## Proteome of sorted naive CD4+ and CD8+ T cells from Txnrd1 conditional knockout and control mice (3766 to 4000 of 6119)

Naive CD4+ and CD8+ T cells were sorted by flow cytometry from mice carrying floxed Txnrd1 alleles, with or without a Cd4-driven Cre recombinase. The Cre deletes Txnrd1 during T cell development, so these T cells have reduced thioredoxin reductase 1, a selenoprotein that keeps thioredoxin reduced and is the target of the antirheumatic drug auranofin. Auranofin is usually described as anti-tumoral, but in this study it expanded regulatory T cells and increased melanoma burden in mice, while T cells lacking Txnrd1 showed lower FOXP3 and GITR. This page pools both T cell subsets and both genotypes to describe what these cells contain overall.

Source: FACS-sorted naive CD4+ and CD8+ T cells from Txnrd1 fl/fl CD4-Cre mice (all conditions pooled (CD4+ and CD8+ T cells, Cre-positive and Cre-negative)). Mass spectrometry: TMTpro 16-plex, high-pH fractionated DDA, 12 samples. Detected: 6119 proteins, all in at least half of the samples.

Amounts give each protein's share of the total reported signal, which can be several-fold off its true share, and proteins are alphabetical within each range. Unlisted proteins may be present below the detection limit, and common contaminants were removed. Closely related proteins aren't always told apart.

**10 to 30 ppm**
1600014C10Rik (Protein C19orf12 homolog) [Q8WUR0]; Aaas (Aladin) [P58742]; Abhd11 (sn-1-specific diacylglycerol lipase ABHD11) [Q8K4F5]; Abt1 (Activator of basal transcription 1) [Q9QYL7]; Acap2 (Arf-GAP with coiled-coil, ANK repeat and PH domain-containing protein 2) [Q6ZQK5]; Acy1 (Aminoacylase-1) [Q99JW2]; Adprs (ADP-ribosylhydrolase ARH3) [Q8CG72]; Aftph (Aftiphilin) [Q80WT5]; Alkbh3 (Alpha-ketoglutarate-dependent dioxygenase alkB homolog 3) [Q8K1E6]; Alkbh5 (RNA demethylase ALKBH5) [Q3TSG4]; Alox5ap (Arachidonate 5-lipoxygenase-activating protein) [P30355]; Anapc2 (Anaphase-promoting complex subunit 2) [Q8BZQ7]; Anln (Anillin) [Q8K298]; Arhgap18 (Rho GTPase-activating protein 18) [Q8K0Q5]; Arhgap27 (Rho GTPase-activating protein 27) [A2AB59]; Arl8a (ADP-ribosylation factor-like protein 8A) [Q8VEH3].
Armc1 (Armadillo repeat-containing protein 1) [Q9D7A8]; Armt1 (Damage-control phosphatase ARMT1) [A6H630]; Atf2 (Cyclic AMP-dependent transcription factor ATF-2) [P16951]; Atp6v1h (V-type proton ATPase subunit H) [Q8BVE3]; Bag4 (BAG family molecular chaperone regulator 4) [Q8CI61]; Bcor (BCL-6 corepressor) [Q8CGN4]; Bicra (BRD4-interacting chromatin-remodeling complex-associated protein) [F8VPZ9]; Birc5 (Baculoviral IAP repeat-containing protein 5) [O70201]; Bmi1/Pcgf2 (Polycomb complex protein BMI-1) [P25916]; Brca2 (Breast cancer type 2 susceptibility protein homolog) [P97929]; Brf1 (Transcription factor IIIB 90 kDa subunit) [Q8CFK2]; Brk1 (Protein BRICK1) [Q91VR8]; Capn5 (Calpain-5) [O08688]; Casc3 (Protein CASC3) [Q8K3W3]; Cc2d1a (Coiled-coil and C2 domain-containing protein 1A) [Q8K1A6]; Ccdc86 (Coiled-coil domain-containing protein 86) [Q9JJ89].
Ccnk (Cyclin-K) [O88874]; Cdca7 (Cell division cycle-associated protein 7) [Q9D0M2]; Cdk5rap3 (CDK5 regulatory subunit-associated protein 3) [Q99LM2]; Cdkal1 (Threonylcarbamoyladenosine tRNA methylthiotransferase) [Q91WE6]; Cenpf (Centromere protein F) [E9Q3P4]; Cenph (Centromere protein H) [Q9QYM8]; Cenpo (Centromere protein O) [Q8K015]; Cep131 (Centrosomal protein of 131 kDa) [Q62036]; Cetn3 (Centrin-3) [O35648]; Chid1 (Chitinase domain-containing protein 1) [Q922Q9]; Chp1 (Calcineurin B homologous protein 1) [P61022]; Cmtm6 (CKLF-like MARVEL transmembrane domain-containing protein 6) [Q9CZ69]; Cnot10 (CCR4-NOT transcription complex subunit 10) [Q8BH15]; Cnot6 (CCR4-NOT transcription complex subunit 6) [Q8K3P5]; Cnot7 (CCR4-NOT transcription complex subunit 7) [Q60809]; Cog7 (Conserved oligomeric Golgi complex subunit 7) [Q3UM29].
Cog8 (Conserved oligomeric Golgi complex subunit 8) [Q9JJA2]; Coq3 (Ubiquinone biosynthesis O-methyltransferase, mitochondrial) [Q8BMS4]; Cox17 (Cytochrome c oxidase copper chaperone) [P56394]; Cox7a2l (Cytochrome c oxidase subunit 7A2-like, mitochondrial) [Q61387]; Crat (Carnitine O-acetyltransferase) [P47934]; Crebbp (Histone lysine acetyltransferase CREBBP) [P45481]; Dad1 (Dolichyl-diphosphooligosaccharide--protein glycosyltransferase subunit DAD1) [P61804]; Dars2 (Aspartate--tRNA ligase, mitochondrial) [Q8BIP0]; Dennd2d (DENN domain-containing protein 2D) [Q91VV4]; Dglucy (D-glutamate cyclase, mitochondrial) [Q8BH86]; Dhx35 (Probable ATP-dependent RNA helicase DHX35) [Q8K1G9]; Dicer1 (Endoribonuclease Dicer) [Q8R418]; Dlg1 (Disks large homolog 1) [Q811D0]; Dnajc5 (DnaJ homolog subfamily C member 5) [P60904]; Dnajc6 (Auxilin) [Q80TZ3]; Dpy19l1 (Protein C-mannosyl-transferase DPY19L1) [A6X919].
Dstn (Destrin) [Q9R0P5]; Ebp (3-beta-hydroxysteroid-Delta(8),Delta(7)-isomerase) [P70245]; Eef1akmt2 (EEF1A lysine methyltransferase 2) [Q9D853]; Eif1a (Eukaryotic translation initiation factor 1A) [Q60872]; Eif4enif1 (Eukaryotic translation initiation factor 4E transporter) [Q9EST3]; Eipr1 (EARP and GARP complex-interacting protein 1) [Q8K0G5]; Elmo2 (Engulfment and cell motility protein 2) [Q8BHL5]; Epc1 (Enhancer of polycomb homolog 1) [Q8C9X6]; Erg28 (Ergosterol biosynthetic protein 28 homolog) [Q9ERY9]; Erich1 (Glutamate rich 1) [E9PY43]; Etv6 (Transcription factor ETV6) [P97360]; Exoc6 (Exocyst complex component 6) [Q8R313]; Fam177a1 (Protein FAM177A1) [Q8BR63]; Fbll1 (RNA 2'-O-methyltransferase FBLL1) [Q80WS3]; Fbxo22 (F-box only protein 22) [Q78JE5]; Fhod1 (FH1/FH2 domain-containing protein 1) [Q6P9Q4].
Flad1 (FAD synthase) [Q8R123]; Fscn1 (Fascin) [Q61553]; Gbp3 (Guanylate-binding protein 3) [Q61107]; Gclm (Glutamate--cysteine ligase regulatory subunit) [O09172]; Gmppa (Mannose-1-phosphate guanylyltransferase regulatory subunit alpha) [Q922H4]; Gnpda2 (Glucosamine-6-phosphate deaminase 2) [Q9CRC9]; Gnpnat1 (Glucosamine 6-phosphate N-acetyltransferase) [Q9JK38]; Gnptab (N-acetylglucosamine-1-phosphotransferase subunits alpha/beta) [Q69ZN6]; Gpatch1 (G patch domain-containing protein 1) [Q9DBM1]; Grsf1 (G-rich sequence factor 1) [Q8C5Q4]; Gtf2h2 (General transcription factor IIH subunit 2) [Q9JIB4]; Gtf2h3 (General transcription factor IIH subunit 3) [Q8VD76]; Gtf2h4 (General transcription factor IIH subunit 4) [O70422]; Hbs1l (HBS1-like protein) [Q69ZS7]; Hdgfl3 (Hepatoma-derived growth factor-related protein 3) [Q9JMG7]; Hikeshi (Protein Hikeshi) [Q9DD02].
Hip1r (Huntingtin-interacting protein 1-related protein) [Q9JKY5]; Hltf (Helicase-like transcription factor) [Q6PCN7]; Hmbs (Porphobilinogen deaminase) [P22907]; Hspa13 (Heat shock 70 kDa protein 13) [Q8BM72]; Hspbap1 (HSPB1-associated protein 1) [Q8BK58]; Hypk (Huntingtin-interacting protein K) [Q9CR41]; Iah1 (Isoamyl acetate-hydrolyzing esterase 1 homolog) [Q9DB29]; Ifi211 (Interferon-activable protein 211) [P0DOV1]; Ifit3 (Interferon-induced protein with tetratricopeptide repeats 3) [Q64345]; Isca2 (Iron-sulfur cluster assembly 2 homolog, mitochondrial) [Q9DCB8]; Itga4 (Integrin alpha-4) [Q00651]; Kat8 (Histone acetyltransferase KAT8) [Q9D1P2]; Kgd4 (Alpha-ketoglutarate dehydrogenase component 4) [Q9CQX8]; Kiaa2013 (Uncharacterized protein KIAA2013) [Q91X21]; Kti12 (Protein KTI12 homolog) [Q9D1R2]; L2hgdh (L-2-hydroxyglutarate dehydrogenase, mitochondrial) [Q91YP0].
Lamtor1 (Ragulator complex protein LAMTOR1) [Q9CQ22]; Lclat1 (Lysocardiolipin acyltransferase 1) [Q3UN02]; Ldb1 (LIM domain-binding protein 1) [P70662]; Lrrc41 (Leucine-rich repeat-containing protein 41) [Q8K1C9]; Lsm3 (U6 snRNA-associated Sm-like protein LSm3) [P62311]; Mapre2 (Microtubule-associated protein RP/EB family member 2) [Q8R001]; Mcrs1 (Microspherule protein 1) [Q99L90]; Med18 (Mediator of RNA polymerase II transcription subunit 18) [Q9CZ82]; Mef2d (Myocyte-specific enhancer factor 2D) [Q63943]; Mettl13 (eEF1A lysine and N-terminal methyltransferase) [Q91YR5]; Mllt3 (Protein AF-9) [A2AM29]; Mnat1 (CDK-activating kinase assembly factor MAT1) [P51949]; Mob1a/Mob1b (MOB kinase activator 1A) [Q921Y0]; Mob3a (MOB kinase activator 3A) [Q8BSU7]; Mrpl17 (Large ribosomal subunit protein bL17m) [Q9D8P4]; Mrpl30 (Large ribosomal subunit protein uL30m) [Q9D7N6].
Mrpl34 (Large ribosomal subunit protein bL34m) [Q99N91]; Mrpl52 (Large ribosomal subunit protein mL52) [Q9D0Y8]; Mrpl55 (Large ribosomal subunit protein mL55) [Q9CZ83]; Mrtfa (Myocardin-related transcription factor A) [Q8K4J6]; Mtmr6 (Phosphatidylinositol-3,5-bisphosphate 3-phosphatase MTMR6) [Q8VE11]; Mvd (Diphosphomevalonate decarboxylase) [Q99JF5]; Myl11 (Myosin regulatory light chain 11) [P97457]; Ndufa11 (NADH dehydrogenase [ubiquinone] 1 alpha subcomplex subunit 11) [Q9D8B4]; Ndufa6 (NADH dehydrogenase [ubiquinone] 1 alpha subcomplex subunit 6) [Q9CQZ5]; Ndufaf4 (NADH dehydrogenase [ubiquinone] 1 alpha subcomplex assembly factor 4) [Q9D1H6]; Neil1 (Endonuclease 8-like 1) [Q8K4Q6]; Nnt (NAD(P) transhydrogenase, mitochondrial) [Q61941]; Nol12 (Nucleolar protein 12) [Q8BG17]; Nsa2 (Ribosome biogenesis protein NSA2 homolog) [Q9CR47]; Odf2 (Outer dense fiber protein 2) [A3KGV1]; Orc4 (Origin recognition complex subunit 4) [O88708].
Otulin (Ubiquitin thioesterase otulin) [Q3UCV8]; Oxsm (3-oxoacyl-[acyl-carrier-protein] synthase, mitochondrial) [Q9D404]; Papss1 (Bifunctional 3'-phosphoadenosine 5'-phosphosulfate synthase 1) [Q60967]; Pitpnm1 (Membrane-associated phosphatidylinositol transfer protein 1) [O35954]; Pitpnm2 (Membrane-associated phosphatidylinositol transfer protein 2) [Q6ZPQ6]; Poglut1 (Protein O-glucosyltransferase 1) [Q8BYB9]; Pole3 (DNA polymerase epsilon subunit 3) [Q9JKP7]; Polr1f (DNA-directed RNA polymerase I subunit RPA43) [Q78WZ7]; Polr3b (DNA-directed RNA polymerase III subunit RPC2) [P59470]; Polr3e (DNA-directed RNA polymerase III subunit RPC5) [Q9CZT4]; Ppm1b (Protein phosphatase 1B) [Q99NF7]; Ppp3ca (Protein phosphatase 3 catalytic subunit alpha) [P63328]; Prc1 (Protein regulator of cytokinesis 1) [Q99K43]; Prdm2 (PR domain zinc finger protein 2) [A2A7B5]; Prrc1 (Protein PRRC1) [Q3UPH1]; Ptdss1 (Phosphatidylserine synthase 1) [Q99LH2].
Pten (Phosphatidylinositol 3,4,5-trisphosphate 3-phosphatase and dual-specificity protein phosphatase PTEN) [O08586]; Ptpn23 (Tyrosine-protein phosphatase non-receptor type 23) [Q6PB44]; Pus3 (tRNA pseudouridine(38/39) synthase) [Q9JI38]; Q8C5K5 (Uncharacterized protein CXorf38 homolog); Rab4b (Ras-related protein Rab-4B) [Q91ZR1]; Rbl2 (Retinoblastoma-like protein 2) [Q64700]; Rbm24/Rbm38 (RNA-binding protein 24) [D3Z4I3]; Recql5 (ATP-dependent DNA helicase Q5) [Q8VID5]; Rmdn1 (Regulator of microtubule dynamics protein 1) [Q9DCV4]; Rnf113a2 (Ring finger protein 113A2) [Q14B01]; Rpap1 (RNA polymerase II-associated protein 1) [Q80TE0]; Rpusd2 (Pseudouridylate synthase RPUSD2) [Q149F1]; Rsbn1 (Lysine-specific demethylase 9) [Q80T69]; Rsu1 (Ras suppressor protein 1) [Q01730]; Sdhaf2 (Succinate dehydrogenase assembly factor 2, mitochondrial) [Q8C6I2]; Sdhc (Succinate dehydrogenase cytochrome b560 subunit, mitochondrial) [Q9CZB0].
Shcbp1 (SHC SH2 domain-binding protein 1) [Q9Z179]; Sinhcaf (SIN3-HDAC complex-associated factor) [Q8C8M1]; Sipa1l1 (Signal-induced proliferation-associated 1-like protein 1) [Q8C0T5]; Sit1 (Signaling threshold-regulating transmembrane adapter 1) [Q8C503]; Slc39a7 (Zinc transporter SLC39A7) [Q31125]; Smg7 (Nonsense-mediated mRNA decay factor SMG7) [Q5RJH6]; Smyd2 (N-lysine methyltransferase SMYD2) [Q8R5A0]; Smyd5 (Protein-lysine N-trimethyltransferase SMYD5) [Q3TYX3]; Snrpe (Small nuclear ribonucleoprotein E) [P62305]; Sp3 (Transcription factor Sp3) [O70494]; Stx18 (Syntaxin-18) [Q8VDS8]; Sun1 (SUN domain-containing protein 1) [Q9D666]; Supt4h1a/Supt4h1b (Transcription elongation factor SPT4-A) [P63271]; Surf4 (Surfeit locus protein 4) [Q64310]; Taf12 (Transcription initiation factor TFIID subunit 12) [Q8VE65]; Tango6 (Transport and Golgi organization protein 6 homolog) [Q8C3S2].
Tbc1d10a (TBC1 domain family member 10A) [P58802]; Tbc1d2b (TBC1 domain family member 2B) [Q3U0J8]; Tbp (TATA-box-binding protein) [P29037]; Tbpl1 (TATA box-binding protein-like 1) [P62340]; Tdrd3 (Tudor domain-containing protein 3) [Q91W18]; Tex264 (Testis-expressed protein 264 homolog) [E9Q137]; Tgfb1 (Transforming growth factor beta-1 proprotein) [P04202]; Tlk1 (Serine/threonine-protein kinase tousled-like 1) [Q8C0V0]; Tmem160 (Transmembrane protein 160) [Q9D938]; Tmx4 (Thioredoxin-related transmembrane protein 4) [Q8C0L0]; Tnpo2 (Transportin-2) [Q99LG2]; Tprg1l (Tumor protein p63-regulated gene 1-like protein) [Q9DBS2]; Trabd (TraB domain-containing protein) [Q99JY4]; Traf2 (TNF receptor-associated factor 2) [P39429]; Tsen2 (tRNA-splicing endonuclease subunit Sen2) [Q6P7W5]; Tssc4 (U5 small nuclear ribonucleoprotein TSSC4) [Q9JHE7].
Ttc1 (Tetratricopeptide repeat protein 1) [Q91Z38]; Ttc33 (Tetratricopeptide repeat protein 33) [Q9D6K7]; Ttc5 (Tetratricopeptide repeat protein 5) [Q99LG4]; Twf1 (Twinfilin-1) [Q91YR1]; Txndc9 (Thioredoxin domain-containing protein 9) [Q9CQ79]; Ube2q1 (Ubiquitin-conjugating enzyme E2 Q1) [Q7TSS2]; Ube3c (Ubiquitin-protein ligase E3C) [Q80U95]; Ubfd1 (Ubiquitin domain-containing protein UBFD1) [Q78JW9]; Uros (Uroporphyrinogen-III synthase) [P51163]; Usp8 (Ubiquitin carboxyl-terminal hydrolase 8) [Q80U87]; Uvrag (UV radiation resistance-associated protein) [Q8K245]; Vsir (V-type immunoglobulin domain-containing suppressor of T-cell activation) [Q9D659]; Wac (WW domain-containing adapter protein with coiled-coil) [Q924H7]; Wdr91 (WD repeat-containing protein 91) [Q7TMQ7]; Whr1 (Winged helix repair factor 1) [Q9JHN8]; Xpo6 (Exportin-6) [Q924Z6].
Xrcc4 (DNA repair protein XRCC4) [Q924T3]; Zbtb11 (Zinc finger and BTB domain-containing protein 11) [G5E8B9]; Zbtb14 (Zinc finger and BTB domain-containing protein 14) [Q08376]; Zdhhc13 (Palmitoyltransferase ZDHHC13) [Q9CWU2]; Zmiz1 (Zinc finger MIZ domain-containing protein 1) [Q6P1E1]; Zmym3 (Zinc finger MYM-type protein 3) [Q9JLM4]; Znf143 (Zinc finger protein 143) [O70230]; Znf593 (Zinc finger protein 593) [Q9DB42]; Znf865 (Zinc finger protein 865) [Q3U3I9]; Znrd2 (Protein ZNRD2) [P56873]; Zscan21 (Zinc finger and SCAN domain-containing protein 21) [Q07231].